== MIC26 (APOO) knockout versus wild-type human HepG2 cells in high-glucose medium ==

MIC26, also known as apolipoprotein O, is a subunit of the MICOS complex that organises cristae in the inner mitochondrial membrane. It has been associated with diabetes and with hepatic lipid accumulation. HepG2 cells with MIC26 deleted by CRISPR double-nickase editing were compared with parental cells after both had been grown for three weeks in DMEM with 4.5 g/l glucose.

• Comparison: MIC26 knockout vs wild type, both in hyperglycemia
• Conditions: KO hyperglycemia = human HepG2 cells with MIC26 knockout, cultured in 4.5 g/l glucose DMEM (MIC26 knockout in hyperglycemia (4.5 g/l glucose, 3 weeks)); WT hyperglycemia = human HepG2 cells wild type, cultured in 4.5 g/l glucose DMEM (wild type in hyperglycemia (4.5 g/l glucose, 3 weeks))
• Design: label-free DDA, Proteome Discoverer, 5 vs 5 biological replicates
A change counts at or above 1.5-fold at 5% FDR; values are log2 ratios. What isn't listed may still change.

Of 3600 proteins compared, none was higher and 1 lower in “KO hyperglycemia” than in “WT hyperglycemia”.

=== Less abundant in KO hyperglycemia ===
gene,log2_ratio,consistent_replicates,q
DHRS2,-3.1,5/5,0.01

The mitochondrial reductase DHRS2 is lower in the knockout cells, and it is also lower in knockout cells grown in normal glucose. MIC26 itself was found only at very low levels or not detected in the knockout samples. Because a single edited line is compared with the parental cells, clone-specific differences cannot be fully excluded.